# Lipids detected in the hypothalamus of 3-week-old C57BL/6N mice by positive-mode LC-MS (1 to 283 of 567)

The hypothalamus, the brain's centre for endocrine and autonomic control, was dissected from saline-perfused male and female C57BL/6NCrl mice at 3 weeks of age. Its lipids were extracted into methyl tert-butyl ether and separated by reversed-phase LC-MS in positive ion mode.

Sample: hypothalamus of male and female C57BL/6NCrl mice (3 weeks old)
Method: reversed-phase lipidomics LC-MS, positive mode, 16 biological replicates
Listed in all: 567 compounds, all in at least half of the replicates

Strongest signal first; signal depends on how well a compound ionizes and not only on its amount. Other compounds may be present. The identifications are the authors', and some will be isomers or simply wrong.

PC 16:0_16:0; PC 16:0_18:0; PC 18:0_20:4; SM 18:1;O2/18:0; PC 16:0_22:6; PC 18:1_18:1; PC 16:0_16:1; PC 14:0_16:0.
PC 18:1_20:4; PC 18:0_22:6; PC 18:1_22:6; PC O-34:1 or PC P-34:0; PE 38:6; PC 18:0_22:4; PC 16:0_20:3; PC 16:0_22:4.
PC O-32:0; PE P-18:1_20:3 or PE O-18:2_20:3; PE O-18:1_22:4 or PE P-18:0_22:4; Cer 18:1;O2/18:0; PE P-36:4 or PE O-36:5; PE P-18:1_16:0 or PE O-18:2_16:0; PC 38:2; PC 17:0_18:1.
PC 18:1_20:1; PC 18:0_20:1; PC O-34:0; Cer 18:2;O2/18:0; PE P-36:2 or PE O-36:3; PC 18:1_18:2; PE 36:4; PC 16:0_17:1.
PC 20:1_20:4; GlcCer 42:1;O2; PS 18:0_22:4; PC 36:1; PC 16:0_22:5; PC 15:0_16:0; SM 18:1;O2/16:0; PC P-32:0 or PC O-32:1.
PE P-18:1_22:4 or PE O-18:2_22:4; LPC 16:0; PC 22:0_18:1; PC 18:0_18:0; PC 18:0_22:5; Cholesterol; PC 38:3; DG 18:0_20:4.
PC O-36:4 or PC P-36:3; PC 18:1_20:3; SM 42:2;O2; PC 20:1_20:1; PE O-38:6 or PE P-38:5; PC 16:0_24:4; PC 17:0_20:4; PE P-18:1_20:2 or PE O-18:2_20:2.
PE O-37:2 or PE P-37:1; PC 18:0_20:3; HexCer 18:1;O2/26:5; PC O-32:1 or PC P-32:0; PE O-40:10 or PE P-40:9; PE 18:0_20:3; PC 20:4_22:6; PC 42:7.
PE P-36:3 or PE O-36:4; HexCer 18:0;O3/21:1;O; PC 18:0_24:4; PC O-38:1 or PC P-38:0; PC 20:2_20:4; PE P-18:1_22:5 or PE O-18:2_22:5; PE O-39:5 or PE P-39:4; PC 38:4.
Cer 20:1;O2/18:0; HexCer 18:1;O2/22:0; PC O-36:2 or PC P-36:1; PC O-36:1 or PC P-36:0; PC O-30:0; DG 34:1; PC 38:1; PC 24:0_18:1.
HexCer 18:1;O2/20:0; PC O-38:5 or PC P-38:4; PC 17:0_22:6; SHexCer 18:1;O2/24:1; HexCer 18:0;O2/24:1; HexCer 18:0;O2/22:0; LPC 18:1; TG 16:0_16:0_18:1.
PC 20:0_20:4; PC 22:1_20:4; PI 38:4; TG 16:0_18:0_18:1; PI 34:0; PC 20:4_20:4; PC 18:1_24:1; PC O-38:4 or PC P-38:3.
PC 18:2_20:4; PC 16:1_20:4; DG 18:0_18:1; TG 50:0; PC 36:0; TG 16:0_18:1_18:1; PE 44:12; TG 16:0_18:1_22:6.
PC 17:1_18:1; PE 16:0_22:5; PC 16:0_17:0; PC 22:6_22:6; PC 16:1_22:6; PC P-38:4 or PC O-38:5; PE 16:1_18:1; PC 36:2.
PE O-37:1 or PE P-37:0; PC 36:5; PC 38:5; TG 16:0_18:0_22:6; TG 16:0_16:0_22:6; DG 18:1_20:4; PE O-42:9 or PE P-42:8; PC 16:0_18:3.
Cer 18:1;O2/24:1; TG 14:0_16:0_18:0; SM 36:2;O3; PE P-16:0_24:4 or PE O-16:1_24:4; PE O-40:5 or PE P-40:4; PC 37:2; PC O-34:2 or PC P-34:1; DG 16:0_22:6.
DG 16:0_20:4; PE 18:1_18:2; PC 37:1; PC 35:0; PE P-18:0_24:5 or PE O-18:1_24:5; DG 16:0_18:1; PC P-38:6 or PC O-38:7; PC 16:0_22:0.
PC O-40:7 or PC P-40:6; PC 18:0_24:6; PC 40:3; PC 22:0_18:2; PE 18:1_20:3; PC 37:0; PC O-36:3 or PC P-36:2; PE 42:7.
PI 40:6; PC 40:7; SM 36:1;O2; PC 42:4; PC 14:0_14:0; SM 18:2;O2/20:0; Cer 42:1;O2; LPE 18:0.
PC 35:2; CAR 18:0; PE P-20:0_20:4 or PE O-20:1_20:4; TG 16:0_18:0_20:4; PE O-18:2_20:4 or PE P-18:1_20:4; PE 16:0_20:3; PE 42:10; Cer 40:1;O2.
SHexCer 18:1;O2/24:0; PC 42:5; PC 22:1_18:2; PC P-38:5 or PC O-38:6; SM 34:0;O2; HexCer 18:1;O2/18:0; PE 17:0_20:4; PC 42:6.
PC 24:0_20:4; SM 38:0;O2; PS 38:5; PC 18:2_18:2; PC 37:7; PC O-39:7 or PC P-39:6; TG 16:0_18:1_20:4; DG 18:0_18:2.
PC O-36:0; SM 38:0;O3; DG 18:0_22:6; PE 16:1_20:4; HexCer 18:0;O2/18:0; PC 32:2; Cer 18:1;O2/16:0; HexCer 18:1;O2/26:1.
PS 40:1; PE P-18:1_22:1 or PE O-18:2_22:1; PC 37:4; PE P-16:0_16:1; PC 24:1_20:4; TG 18:0_18:1_20:4; PC 14:0_20:4; PC 34:0.
HexCer 37:0;O3; PC 33:1; Sphingosine; PC 22:0_20:4; PC 14:0_16:1; TG 18:0_18:1_18:1; PE P-40:1 or PE O-40:2; TG 16:0_22:6_22:6.
PE 40:7; SHexCer 18:1;O2/22:1;O; PE O-41:7 or PE P-41:6; TG 16:0_18:1_18:2; PC 40:5; PC O-40:5 or PC P-40:4; Cer 18:2;O2/20:0; TG 18:0_18:0_20:4.
PC 39:4; HexCer 18:1;O2/24:0; TG 16:0_16:1_18:1; DG 18:1_18:1; PC 16:0_24:0; TG 18:0_18:1_18:2; CAR 20:4; PS 44:8.
PC 42:9; PC 44:8; LPC 20:4; PC 32:0; PC 36:4; HexCer 18:1;O2/22:1; Cer 41:1;O2; TG 16:0_20:4_22:6.
PG 18:2_18:2; PE 19:0_18:1; PE P-38:0 or PE O-38:1; TG 16:0_18:0_20:1; HexCer 18:0;O2/22:1; PC O-40:9 or PC P-40:8; HexCer 18:1;O2/25:0; PE O-41:4 or PE P-41:3.
PE O-40:6 or PE O-40:7; PC 34:3; PE P-38:5 or PE O-38:6; TG 18:0_18:1_22:6; PC 46:10; TG 16:0_16:0_20:4; PE O-33:1 or PE P-33:0; DG 16:0_16:0.
TG 14:0_16:0_18:1; PC 24:0_18:2; PE 17:0_18:1; PC O-40:4 or PC P-40:3; BMP 22:6_22:6; PE 40:3; PC 39:5; PS 40:7.
HexCer 18:0;O2/23:0; HexCer 18:2;O2/18:0; PC 35:7; SHexCer 18:1;O2/24:0;O; PE 40:6; PE O-36:4 or PE P-36:3; SM 40:0;O3; PC 14:0_22:6.
DG 18:0_20:3; PE O-35:2 or PE P-35:1; TG 18:0_20:4_20:4; DG 18:0_20:1; PS 42:5; PE 41:6; PE P-40:3 or PE O-40:4; SM 40:4;O3.
PS 40:2; PS 38:2; PC 24:1_18:2; PC 41:6; DG 34:2; HexCer 18:1;O2/18:1; PC 41:3; PE 16:1_22:6.
HexCer 18:1;O2/24:1; SHexCer 18:1;O2/22:0; DG 18:0_18:0; HexCer 18:1;O2/16:0; SM 18:2;O2/16:0; PC P-34:2 or PC O-34:3; PE 46:10; LPE O-18:1 or LPE P-18:0.
TG 18:1_18:1_22:6; PE 42:9; SM 42:1;O3.

Choline lipids ionise best in this mode, so ethanolamine and inositol lipids appear weaker than their true share.